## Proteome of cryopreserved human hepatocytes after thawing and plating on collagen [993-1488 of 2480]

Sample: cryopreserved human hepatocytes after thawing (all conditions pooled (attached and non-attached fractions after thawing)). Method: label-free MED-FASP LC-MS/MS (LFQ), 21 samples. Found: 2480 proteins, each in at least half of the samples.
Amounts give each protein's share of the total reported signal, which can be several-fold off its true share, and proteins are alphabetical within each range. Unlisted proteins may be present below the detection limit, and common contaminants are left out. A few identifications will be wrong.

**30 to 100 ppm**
gene_name,description
A1BG,Alpha-1B-glycoprotein
ABCB1,ATP-dependent translocase ABCB1
ABCB7,"Iron-sulfur clusters transporter ABCB7, mitochondrial"
ABCB8,Mitochondrial potassium channel ATP-binding subunit
ABCC2,ATP-binding cassette sub-family C member 2
ABHD11,sn-1-specific diacylglycerol lipase ABHD11
ABHD16A,Phosphatidylserine lipase ABHD16A
ACACA,Acetyl-CoA carboxylase 1
ACADL,"Long-chain specific acyl-CoA dehydrogenase, mitochondrial"
ACLY,ATP-citrate synthase
ACOX3,Peroxisomal acyl-coenzyme A oxidase 3
ACP1,Low molecular weight phosphotyrosine protein phosphatase
ACP2,Lysosomal acid phosphatase
ACSL3,Fatty acid CoA ligase Acsl3
ACSS2,"Acetyl-coenzyme A synthetase, cytoplasmic"
ADI1,Acireductone dioxygenase
AFMID,Kynurenine formamidase
AGK,"Acylglycerol kinase, mitochondrial"
AGMO,Alkylglycerol monooxygenase
AGPAT3,1-acyl-sn-glycerol-3-phosphate acyltransferase gamma
AGPAT5,1-acyl-sn-glycerol-3-phosphate acyltransferase epsilon
AGPS,"Alkyldihydroxyacetonephosphate synthase, peroxisomal"
AGT,Angiotensinogen
AIMP1,Aminoacyl tRNA synthase complex-interacting multifunctional protein 1
AK1,Adenylate kinase isoenzyme 1
AKR1B10,Aldo-keto reductase family 1 member B10
ALDH16A1,Aldehyde dehydrogenase family 16 member A1
ALG2,"Alpha-1,3/1,6-mannosyltransferase ALG2"
ALG5,Dolichyl-phosphate beta-glucosyltransferase
AMBP,Protein AMBP
AP1B1,AP-1 complex subunit beta-1
AP1M1,AP-1 complex subunit mu-1
AP2M1,AP-2 complex subunit mu
APCS,Serum amyloid P-component
API5,Apoptosis inhibitor 5
APOC1,Apolipoprotein C-I
APOOL,MICOS complex subunit MIC27
ARF4,ADP-ribosylation factor 4
ARF6,ADP-ribosylation factor 6
ARHGAP1,Rho GTPase-activating protein 1
ARL6IP5,PRA1 family protein 3
ARL8B,ADP-ribosylation factor-like protein 8B
ARPC5,Actin-related protein 2/3 complex subunit 5
ARSD,Arylsulfatase D
ASAH1,Acid ceramidase
ASGR2,Asialoglycoprotein receptor 2
ASMTL,Probable bifunctional dTTP/UTP pyrophosphatase/methyltransferase protein
ATL3,Atlastin-3
ATP5F1D,"ATP synthase F(1) complex subunit delta, mitochondrial"
ATP5IF1,"ATPase inhibitor, mitochondrial"
ATP5MJ,"ATP synthase F(0) complex subunit j, mitochondrial"
ATP6V1A,V-type proton ATPase catalytic subunit A
ATP6V1B2,"V-type proton ATPase subunit B, brain isoform"
AZGP1,Zinc-alpha-2-glycoprotein
B2M,Beta-2-microglobulin
BCL2L13,Bcl-2-like protein 13
BCO2,"Carotenoid-cleaving dioxygenase, mitochondrial"
BCS1L,Mitochondrial chaperone BCS1
BPNT1,"3'(2'),5'-bisphosphate nucleotidase 1"
BSG,Basigin
BZW1,eIF5-mimic protein 2
C2orf72,Uncharacterized protein C2orf72
C4BPA,C4b-binding protein alpha chain
CALU,Calumenin
CAMK2D,Calcium/calmodulin-dependent protein kinase type II subunit delta
CAPNS1,Calpain small subunit 1
CAPZA1,F-actin-capping protein subunit alpha-1
CAPZA2,F-actin-capping protein subunit alpha-2
CD14,Monocyte differentiation antigen CD14
CD81,CD81 antigen
CDS2,Phosphatidate cytidylyltransferase 2
CFB,Complement factor B
CGNL1,Cingulin-like protein 1
CLDN1,Claudin-1
CLIC1,Chloride intracellular channel protein 1
CLIC4,Chloride intracellular channel protein 4
CLPP,"ATP-dependent Clp protease proteolytic subunit, mitochondrial"
CLPTM1,Putative lipid scramblase CLPTM1
CLPX,"ATP-dependent clpX-like chaperone, mitochondrial"
CLUH,Clustered mitochondria protein homolog
CNP,"2',3'-cyclic-nucleotide 3'-phosphodiesterase"
CNPY2,Canopy FGF signaling regulator 2
COASY,Bifunctional coenzyme A synthase
COBLL1,Cordon-bleu protein-like 1
COL1A1,Collagen alpha-1(I) chain
COLGALT1,Procollagen galactosyltransferase 1
COPE,Coatomer subunit epsilon
COPG2,Coatomer subunit gamma-2
COQ5,"2-methoxy-6-polyprenyl-1,4-benzoquinol methylase, mitochondrial"
COQ6,"Ubiquinone biosynthesis monooxygenase COQ6, mitochondrial"
COQ9,"Ubiquinone biosynthesis protein COQ9, mitochondrial"
CORO1B,Coronin-1B
CORO1C,Coronin-1C
COX6B1,Cytochrome c oxidase subunit 6B1
CP,Ceruloplasmin
CTSH,Pro-cathepsin H
CTTN,Src substrate cortactin
CUTA,Protein CutA
CYB5B,Cytochrome b5 type B
CYP20A1,Cytochrome P450 20A1
CYP51A1,Lanosterol 14-alpha demethylase
D2HGDH,"D-2-hydroxyglutarate dehydrogenase, mitochondrial"
DARS2,"Aspartate--tRNA ligase, mitochondrial"
DDX1,ATP-dependent RNA helicase DDX1
DDX5,Probable ATP-dependent RNA helicase DDX5
DGAT1,Diacylglycerol O-acyltransferase 1
DHODH,"Dihydroorotate dehydrogenase (quinone), mitochondrial"
DHRS2,"Dehydrogenase/reductase SDR family member 2, mitochondrial"
DHRS3,Short-chain dehydrogenase/reductase 3
DHRS7B,Dehydrogenase/reductase SDR family member 7B
DIAPH1,Protein diaphanous homolog 1
DMD,Dystrophin
DNAJA2,DnaJ homolog subfamily A member 2
DNAJA3,"DnaJ homolog subfamily A member 3, mitochondrial"
DNAJB11,DnaJ homolog subfamily B member 11
DNAJC11,DnaJ homolog subfamily C member 11
DNAJC25,DnaJ homolog subfamily C member 25
DNM2,Dynamin-2
DNPH1,5-hydroxymethyl-dUMP N-hydrolase
DPM1,Dolichol-phosphate mannosyltransferase subunit 1
DPP3,Dipeptidyl peptidase 3
DPP4,Dipeptidyl peptidase 4
DPYD,Dihydropyrimidine dehydrogenase [NADP(+)]
DUSP23,Dual specificity protein phosphatase 23
DYNLL2,"Dynein light chain 2, cytoplasmic"
ECPAS,Proteasome adapter and scaffold protein ECM29
EEA1,Early endosome antigen 1
EFHD1,EF-hand domain-containing protein D1
EFTUD2,116 kDa U5 small nuclear ribonucleoprotein component
EGFR,Epidermal growth factor receptor
EHD1,EH domain-containing protein 1
EI24,Etoposide-induced protein 2.4 homolog
EIF2B4,Translation initiation factor eIF2B subunit delta
EIF2S1,Eukaryotic translation initiation factor 2 subunit 1
EIF3B,Eukaryotic translation initiation factor 3 subunit B
EIF3CL/EIF3C,Eukaryotic translation initiation factor 3 subunit C-like protein
EIF3D,Eukaryotic translation initiation factor 3 subunit D
EIF3E,Eukaryotic translation initiation factor 3 subunit E
EIF3G,Eukaryotic translation initiation factor 3 subunit G
EIF3L,Eukaryotic translation initiation factor 3 subunit L
EIF4A2,Eukaryotic initiation factor 4A-II
EIF4A3,Eukaryotic initiation factor 4A-III
ELAVL1,ELAV-like protein 1
EPS8L2,Epidermal growth factor receptor kinase substrate 8-like protein 2
ERH,Enhancer of rudimentary homolog
ETF1,Eukaryotic peptide chain release factor subunit 1
EWSR1,RNA-binding protein EWS
EXOC3L4,Exocyst complex component 3-like protein 4
EZR,Ezrin
FAF2,FAS-associated factor 2
FAM114A1,Protein NOXP20
FAM120A,Constitutive coactivator of PPAR-gamma-like protein 1
FAU,Ubiquitin-like FUBI-ribosomal protein eS30 fusion protein
FBL,rRNA 2'-O-methyltransferase fibrillarin
FDX1,"Adrenodoxin, mitochondrial"
FERMT2,Fermitin family homolog 2
FGGY,FGGY carbohydrate kinase domain-containing protein
FKBP4,Peptidyl-prolyl cis-trans isomerase FKBP4
FLOT1,Flotillin-1
FLOT2,Flotillin-2
FMC1,Protein FMC1 homolog
FMO4,Dimethylaniline monooxygenase [N-oxide-forming] 4
FN3K,Fructosamine-3-kinase
FUBP1,Far upstream element-binding protein 1
FUBP3,Far upstream element-binding protein 3
FUCA1,Tissue alpha-L-fucosidase
FXN,"Frataxin, mitochondrial"
GAMT,Guanidinoacetate N-methyltransferase
GART,Trifunctional purine biosynthetic protein adenosine-3
GAS2,Growth arrest-specific protein 2
GBP1,Guanylate-binding protein 1
GCAT,"2-amino-3-ketobutyrate coenzyme A ligase, mitochondrial"
GCHFR,GTP cyclohydrolase 1 feedback regulatory protein
GCKR,Glucokinase regulatory protein
GCSH,"Glycine cleavage system H protein, mitochondrial"
GFM1,"Elongation factor G, mitochondrial"
GFUS,GDP-L-fucose synthase
GHITM,Growth hormone-inducible transmembrane protein
GK/GK3,Glycerol kinase
GLRX5,"Glutaredoxin-related protein 5, mitochondrial"
GLYATL1,Glycine N-acyltransferase-like protein 1
GMPPA,Mannose-1-phosphate guanylyltransferase regulatory subunit alpha
GMPPB,Mannose-1-phosphate guanylyltransferase catalytic subunit beta
GNB2/GNB4,Guanine nucleotide-binding protein G(I)/G(S)/G(T) subunit beta-2
GNE,Bifunctional UDP-N-acetylglucosamine 2-epimerase/N-acetylmannosamine kinase
GNG12,Guanine nucleotide-binding protein G(I)/G(S)/G(O) subunit gamma-12
GPAM,"Glycerol-3-phosphate acyltransferase 1, mitochondrial"
GPHN,Gephyrin
GPX4,Phospholipid hydroperoxide glutathione peroxidase GPX4
GSS,Glutathione synthetase
GYG2,Glycogenin-2
H1-10,Histone H1.10
H2AZ1/H2AZ2,Histone H2A.Z
HACD2,Very-long-chain (3R)-3-hydroxyacyl-CoA dehydratase 2
HAL,Histidine ammonia-lyase
HBA1,Hemoglobin subunit alpha
HDAC6,Protein deacetylase HDAC6
HEBP2,Heme-binding protein 2
HM13,Signal peptide peptidase
HNRNPAB,Heterogeneous nuclear ribonucleoprotein A/B
HNRNPUL2,Heterogeneous nuclear ribonucleoprotein U-like protein 2
HRG,Histidine-rich glycoprotein
HSD17B7,3-keto-steroid reductase/17-beta-hydroxysteroid dehydrogenase 7
HSPA4,Heat shock 70 kDa protein 4
HTATIP2,Protein HTATIP2
IDH3A,"Isocitrate dehydrogenase [NAD] subunit alpha, mitochondrial"
IDI1,Isopentenyl-diphosphate Delta-isomerase 1
IMPDH2,Inosine-5'-monophosphate dehydrogenase 2
IRGQ,Immunity-related GTPase family Q protein
ITIH1,Inter-alpha-trypsin inhibitor heavy chain H1
ITIH4,Inter-alpha-trypsin inhibitor heavy chain H4
JUP,Junction plakoglobin
KARS1,Lysine--tRNA ligase
L2HGDH,"L-2-hydroxyglutarate dehydrogenase, mitochondrial"
LAMP1,Lysosome-associated membrane glycoprotein 1
LAMP2,Lysosome-associated membrane glycoprotein 2
LBR,Delta(14)-sterol reductase LBR
LDHB,L-lactate dehydrogenase B chain
LGALS3BP,Galectin-3-binding protein
LHPP,Phospholysine phosphohistidine inorganic pyrophosphate phosphatase
LMO7,LIM domain only protein 7
LNPK,Endoplasmic reticulum junction formation protein lunapark
LONP2,"Lon protease homolog 2, peroxisomal"
LRPAP1,Alpha-2-macroglobulin receptor-associated protein
LYPLA1,Acyl-protein thioesterase 1
LYPLAL1,Lysophospholipase-like protein 1
MACROD1,ADP-ribose glycohydrolase MACROD1
MAGT1,Dolichyl-diphosphooligosaccharide--protein glycosyltransferase subunit MAGT1
MAN2A1,Alpha-mannosidase 2
MAN2C1,Alpha-mannosidase 2C1
MANF,Mesencephalic astrocyte-derived neurotrophic factor
MAP4,Microtubule-associated protein 4
MARS1,"Methionine--tRNA ligase, cytoplasmic"
MAT2A,S-adenosylmethionine synthase isoform type-2
MATR3,Matrin-3
MAVS,Mitochondrial antiviral-signaling protein
MCEE,"Methylmalonyl-CoA epimerase, mitochondrial"
MCFD2,Multiple coagulation factor deficiency protein 2
MESD,LRP chaperone MESD
MFN2,Mitofusin-2
MGLL,Monoglyceride lipase
MGST3,"Glutathione S-transferase 3, mitochondrial"
MIX23,Protein MIX23
MMAA,"Methylmalonic aciduria type A protein, mitochondrial"
MPDU1,Mannose-P-dolichol utilization defect 1 protein
MPO,Myeloperoxidase
MRPL43,Large ribosomal subunit protein mL43
MRPL46,Large ribosomal subunit protein mL46
MSMO1,Methylsterol monooxygenase 1
MT-ND5,NADH-ubiquinone oxidoreductase chain 5
MTCH1,Mitochondrial carrier homolog 1
MVD,Diphosphomevalonate decarboxylase
MVK,Mevalonate kinase
MYLK,"Myosin light chain kinase, smooth muscle"
MYO18A,Unconventional myosin-XVIIIa
MYO1C,Unconventional myosin-Ic
NACA,"Nascent polypeptide-associated complex subunit alpha, muscle-specific form"
NAGLU,Alpha-N-acetylglucosaminidase
NAGS,"N-acetylglutamate synthase, mitochondrial"
NANS,N-acetylneuraminate-9-phosphate synthase
NAXD,ATP-dependent (S)-NAD(P)H-hydrate dehydratase
NAXE,NAD(P)H-hydrate epimerase
NDUFA11,NADH dehydrogenase [ubiquinone] 1 alpha subcomplex subunit 11
NDUFA3,NADH dehydrogenase [ubiquinone] 1 alpha subcomplex subunit 3
NDUFA6,NADH dehydrogenase [ubiquinone] 1 alpha subcomplex subunit 6
NDUFA7,NADH dehydrogenase [ubiquinone] 1 alpha subcomplex subunit 7
NDUFAF2,NADH dehydrogenase [ubiquinone] 1 alpha subcomplex assembly factor 2
NDUFB1,NADH dehydrogenase [ubiquinone] 1 beta subcomplex subunit 1
NDUFB3,NADH dehydrogenase [ubiquinone] 1 beta subcomplex subunit 3
NDUFB6,NADH dehydrogenase [ubiquinone] 1 beta subcomplex subunit 6
NDUFB8,"NADH dehydrogenase [ubiquinone] 1 beta subcomplex subunit 8, mitochondrial"
NDUFC2/NDUFC2-KCTD14,NADH dehydrogenase [ubiquinone] 1 subunit C2
NDUFS4,"NADH dehydrogenase [ubiquinone] iron-sulfur protein 4, mitochondrial"
NDUFS5,NADH dehydrogenase [ubiquinone] iron-sulfur protein 5
NDUFS8,"NADH dehydrogenase [ubiquinone] iron-sulfur protein 8, mitochondrial"
NIPSNAP3A,Protein NipSnap homolog 3A
NLN,"Neurolysin, mitochondrial"
NMT1,Glycylpeptide N-tetradecanoyltransferase 1
NOMO1,BOS complex subunit NOMO1
NOP56,Nucleolar protein 56
NOP58,Nucleolar protein 58
NPEPPS,Puromycin-sensitive aminopeptidase
NSF,Vesicle-fusing ATPase
NSFL1C,NSFL1 cofactor p47
NUDT21,Cleavage and polyadenylation specificity factor subunit 5
NUDT5,ADP-sugar pyrophosphatase
NUDT8,Mitochondrial coenzyme A diphosphatase NUDT8
NUP210,Nuclear pore membrane glycoprotein 210
NUTF2,Nuclear transport factor 2
OAT,"Ornithine aminotransferase, mitochondrial"
OLA1,Obg-like ATPase 1
OXSM,"3-oxoacyl-[acyl-carrier-protein] synthase, mitochondrial"
PABPC4,Polyadenylate-binding protein 4
PAPSS2,Bifunctional 3'-phosphoadenosine 5'-phosphosulfate synthase 2
PARP1,Poly [ADP-ribose] polymerase 1
PCMT1,Protein-L-isoaspartate(D-aspartate) O-methyltransferase
PDF,"Peptide deformylase, mitochondrial"
PDHX,"Pyruvate dehydrogenase protein X component, mitochondrial"
PDLIM2,PDZ and LIM domain protein 2
PDXK,Pyridoxal kinase
PDXP,Chronophin
PEPD,Xaa-Pro dipeptidase
PEX11B,Peroxisomal membrane protein 11B
PEX11G,Peroxisomal membrane protein 11C
PEX6,Peroxisomal ATPase PEX6
PFKFB1,"6-phosphofructo-2-kinase/fructose-2,6-bisphosphatase 1"
PGM2,Phosphopentomutase
PGM3,Phosphoacetylglucosamine mutase
PHKG2,"Phosphorylase b kinase gamma catalytic chain, liver/testis isoform"
PHYHD1,Phytanoyl-CoA dioxygenase domain-containing protein 1
PITRM1,"Presequence protease, mitochondrial"
PLPBP,Pyridoxal phosphate homeostasis protein
PMPCA,Mitochondrial-processing peptidase subunit alpha
PMVK,Phosphomevalonate kinase
PNPT1,"Polyribonucleotide nucleotidyltransferase 1, mitochondrial"
POFUT1,GDP-fucose protein O-fucosyltransferase 1
POLDIP2,Polymerase delta-interacting protein 2
PPCS,Phosphopantothenate--cysteine ligase
PPOX,Protoporphyrinogen oxidase
PPP1CA,Serine/threonine-protein phosphatase PP1-alpha catalytic subunit
PPP1R7,Protein phosphatase 1 regulatory subunit 7
PPP6R2,Serine/threonine-protein phosphatase 6 regulatory subunit 2
PRKAA1,5'-AMP-activated protein kinase catalytic subunit alpha-1
PRKACA/PRKACB,cAMP-dependent protein kinase catalytic subunit alpha
PRKAR1A,cAMP-dependent protein kinase type I-alpha regulatory subunit
PRMT5,Protein arginine N-methyltransferase 5
PRPF19,Pre-mRNA-processing factor 19
PRPF8,Pre-mRNA-processing-splicing factor 8
PSMB6,Proteasome subunit beta type-6
PSMB7,Proteasome subunit beta type-7
PSMB8,Proteasome subunit beta type-8
PSMC1,26S proteasome regulatory subunit 4
PSMC4,26S proteasome regulatory subunit 6B
PSMD12,26S proteasome non-ATPase regulatory subunit 12
PSMD14,26S proteasome non-ATPase regulatory subunit 14
PSMD5,26S proteasome non-ATPase regulatory subunit 5
PSMD6,26S proteasome non-ATPase regulatory subunit 6
PSMD7,26S proteasome non-ATPase regulatory subunit 7
PSMD8,26S proteasome non-ATPase regulatory subunit 8
PSPH,Phosphoserine phosphatase
PTCD3,Small ribosomal subunit protein mS39
PTER,N-acetyltaurine hydrolase
PTGES3,Prostaglandin E synthase 3
PTGR3,Prostaglandin reductase 3
PTMS,Parathymosin
PTRH2,"Peptidyl-tRNA hydrolase 2, mitochondrial"
PURA,Transcriptional activator protein Pur-alpha
RAB1B/RAB1C,Ras-related protein Rab-1B
RAB8A/RAB8B,Ras-related protein Rab-8A
RBKS,Ribokinase
RBM14,RNA-binding protein 14
RDH14,Retinol dehydrogenase 14
RER1,Protein RER1
RHOA/RHOC,Transforming protein RhoA
RILP,Rab-interacting lysosomal protein
RMDN1,Regulator of microtubule dynamics protein 1
RPA1,Replication protein A 70 kDa DNA-binding subunit
RPL34,Large ribosomal subunit protein eL34
RPL36AL/RPL36A,Ribosomal protein eL42-like
RPL37A,Large ribosomal subunit protein eL43
RPL38,Large ribosomal subunit protein eL38
RPS15A,Small ribosomal subunit protein uS8
RPS24,Small ribosomal subunit protein eS24
RPS27L,Ribosomal protein eS27-like
RUVBL1,RuvB-like 1
RUVBL2,RuvB-like 2
SAR1B,Small COPII coat GTPase SAR1B
SARS1,"Serine--tRNA ligase, cytoplasmic"
SBDS,Ribosome maturation protein SBDS
SCARB1,Scavenger receptor class B member 1
SCFD1,Sec1 family domain-containing protein 1
SCLY,Selenocysteine lyase
SCRIB,Protein scribble homolog
SCRN2,Secernin-2
SDHD,"Succinate dehydrogenase [ubiquinone] cytochrome b small subunit, mitochondrial"
SDS,L-serine dehydratase/L-threonine deaminase
SDSL,Serine dehydratase-like
SEC11A,Signal peptidase complex catalytic subunit SEC11A
SEC13,Protein SEC13 homolog
SEC24A,Protein transport protein Sec24A
SEC24C,Protein transport protein Sec24C
SEC24D,Protein transport protein Sec24D
SEL1L,Protein sel-1 homolog 1
SELENOO,"Protein adenylyltransferase SelO, mitochondrial"
SEPHS2,"Selenide, water dikinase 2"
SEPSECS,O-phosphoseryl-tRNA(Sec) selenium transferase
SEPTIN11,Septin-11
SEPTIN2,Septin-2
SERBP1,SERPINE1 mRNA-binding protein 1
SERPINA3,Alpha-1-antichymotrypsin
SERPINB1,Leukocyte elastase inhibitor
SERPINB6,Serpin B6
SET,Protein SET
SF3A1,Splicing factor 3A subunit 1
SF3B1,Splicing factor 3B subunit 1
SF3B2,Splicing factor 3B subunit 2
SF3B3,Splicing factor 3B subunit 3
SFXN2,Sideroflexin-2
SGPL1,Sphingosine-1-phosphate lyase 1
SIRT3,"NAD-dependent protein deacetylase sirtuin-3, mitochondrial"
SIRT5,"NAD-dependent protein deacylase sirtuin-5, mitochondrial"
SLC22A1,Solute carrier family 22 member 1
SLC22A7,Solute carrier family 22 member 7
SLC22A9,Organic anion transporter 7
SLC25A16,Solute carrier family 25 member 16
SLC38A3,Sodium-coupled neutral amino acid transporter 3
SLC39A14,Metal cation symporter ZIP14
SLCO2B1,Solute carrier organic anion transporter family member 2B1
SLIRP,"SRA stem-loop-interacting RNA-binding protein, mitochondrial"
SNRNP200,U5 small nuclear ribonucleoprotein 200 kDa helicase
SNRNP40,U5 small nuclear ribonucleoprotein 40 kDa protein
SNRNP70,U1 small nuclear ribonucleoprotein 70 kDa
SNRPA1,U2 small nuclear ribonucleoprotein A'
SNRPD2,Small nuclear ribonucleoprotein Sm D2
SNRPD3,Small nuclear ribonucleoprotein Sm D3
SNRPGP15/SNRPG,Putative small nuclear ribonucleoprotein G-like protein 15
SNRPN/SNRPB,Small nuclear ribonucleoprotein-associated protein N
SNX2,Sorting nexin-2
SNX3,Sorting nexin-3
SPATS2L,SPATS2-like protein
SPCS2,Signal peptidase complex subunit 2
SPCS3,Signal peptidase complex subunit 3
SRP54,Signal recognition particle subunit SRP54
SRP72,Signal recognition particle subunit SRP72
SRRM2,Serine/arginine repetitive matrix protein 2
SRSF1,Serine/arginine-rich splicing factor 1
SRSF2,Serine/arginine-rich splicing factor 2
SRSF3,Serine/arginine-rich splicing factor 3
SRSF6,Serine/arginine-rich splicing factor 6
SSB,Lupus La protein
SSR3,Translocon-associated protein subunit gamma
ST6GAL1,"Beta-galactoside alpha-2,6-sialyltransferase 1"
STARD10,START domain-containing protein 10
STAT3,Signal transducer and activator of transcription 3
STT3B,Dolichyl-diphosphooligosaccharide--protein glycosyltransferase subunit STT3B
SUB1,Activated RNA polymerase II transcriptional coactivator p15
SULT1B1,Sulfotransferase 1B1
SULT1E1,Sulfotransferase 1E1
SUMF1,Formylglycine-generating enzyme
SUMF2,Inactive C-alpha-formylglycine-generating enzyme 2
TAGLN2,Transgelin-2
TARS2,"Threonine--tRNA ligase, mitochondrial"
TBCA,Tubulin-specific chaperone A
TFAM,"Transcription factor A, mitochondrial"
TFG,Protein TFG
TIMM44,Mitochondrial import inner membrane translocase subunit TIM44
TIMM8A,Mitochondrial import inner membrane translocase subunit Tim8 A
TIMM8B,Mitochondrial import inner membrane translocase subunit Tim8 B
TJP2,Tight junction protein 2
TMBIM6,Bax inhibitor 1
TMCO1,Calcium load-activated calcium channel
TMED4,Transmembrane emp24 domain-containing protein 4
TMEM109,Voltage-gated monoatomic cation channel TMEM109
TMEM126A,Transmembrane protein 126A
TMEM256,Transmembrane protein 256
TMEM33,Transmembrane protein 33
TMOD3,Tropomodulin-3
TMPO,"Lamina-associated polypeptide 2, isoforms beta/gamma"
TMX1,Thioredoxin-related transmembrane protein 1
TOP1,DNA topoisomerase 1
TOR1AIP1,Torsin-1A-interacting protein 1
TPM1,Tropomyosin alpha-1 chain
TPMT,Thiopurine S-methyltransferase
TRIM25,E3 ubiquitin/ISG15 ligase TRIM25
TRIM28,Transcription intermediary factor 1-beta
TSFM,"Elongation factor Ts, mitochondrial"
TSN,Translin
TSTD1,Thiosulfate:glutathione sulfurtransferase
TTLL12,Tubulin--tyrosine ligase-like protein 12
TTPA,Alpha-tocopherol transfer protein
TTR,Transthyretin
TUBA4A,Tubulin alpha-4A chain
TUBB2A/TUBB2B,Tubulin beta-2A chain
TWF2,Twinfilin-2
TXN2,"Thioredoxin, mitochondrial"
TXNDC17,Thioredoxin domain-containing protein 17
TXNRD1,"Thioredoxin reductase 1, cytoplasmic"
U2AF2,Splicing factor U2AF 65 kDa subunit
UAP1,UDP-N-acetylhexosamine pyrophosphorylase
UBQLN1,Ubiquilin-1
UBXN4,UBX domain-containing protein 4
UFSP2,Ufm1-specific protease 2
UGT1A3,UDP-glucuronosyltransferase 1A3
UGT2A3,UDP-glucuronosyltransferase 2A3
UMPS,Uridine 5'-monophosphate synthase
UQCR10,Cytochrome b-c1 complex subunit 9
UQCRQ,Cytochrome b-c1 complex subunit 8
USP14,Ubiquitin carboxyl-terminal hydrolase 14
USP9X,Ubiquitin carboxyl-terminal hydrolase 9X
VIL1,Villin-1
VTN,Vitronectin
XPNPEP3,Xaa-Pro aminopeptidase 3
XYLB,Xylulose kinase
YARS1,"Tyrosine--tRNA ligase, cytoplasmic"
YWHAH,14-3-3 protein eta
YWHAQ,14-3-3 protein theta